== Katnip (Katanin-interacting protein), Mus musculus [Q8C753] ==

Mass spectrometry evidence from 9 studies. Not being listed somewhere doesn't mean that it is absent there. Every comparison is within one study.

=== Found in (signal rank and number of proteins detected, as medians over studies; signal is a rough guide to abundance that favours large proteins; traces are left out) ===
cortical GFP-negative cells  no. 1500 of 3900 (2 studies, 1300 to 1700)
lung  no. 6500 of 9700 (1 study)

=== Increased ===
hippocampus of 10-week-old male mice; CMTR1 conditional knockout (Emx1-Cre) vs wild type: 1.4× (n=4)
sorted male germ cells from mouse testis; early pachytene vs zygotene spermatocytes: 4.3× (n=3)

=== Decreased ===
EpCAM+ colonic epithelial cells sorted from distal colon of C57BL/6 mice; wild-type C. rodentium-attached cells (6 dpi) vs uninfected: 1.5× (n=3)
EpCAM+ colonic epithelial cells sorted from distal colon of C57BL/6 mice; CRM12 C. rodentium-attached cells (6 dpi) vs uninfected: 1.5× (n=3)
sorted male germ cells from mouse testis; round spermatids vs late diplotene spermatocytes: 2.5× (n=3)

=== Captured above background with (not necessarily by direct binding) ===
biotinylated proteins captured from hippocampal CA1 pyramidal neurons of mice; PSD95 intrabody-TurboID vs control TurboID, wild-type mice, 6 months: quantified only in WT 6m PSD95 (n=4)
biotinylated proteins captured from hippocampal CA1 pyramidal neurons of mice; Homer1 intrabody-TurboID vs control TurboID: 5.5× (n=4)

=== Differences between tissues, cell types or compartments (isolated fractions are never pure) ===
Mus musculus; GFP-positive interneurons vs GFP-negative cells, both sham: 2.6× lower (n=6)

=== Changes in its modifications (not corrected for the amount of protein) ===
S509 phosphorylation (Q8C753): mouse Ba/F3 pro-B cells expressing JAK2; EPO vs untreated, wild-type JAK2: 3.7× higher (n=4)
S774 phosphorylation (Q8C753): ULK1/ULK2 double knockout mouse embryonic fibroblasts; HBSS starvation (1 h) vs fed DMEM, in ULK1-re-expressing cells: 1.6× higher (n=5)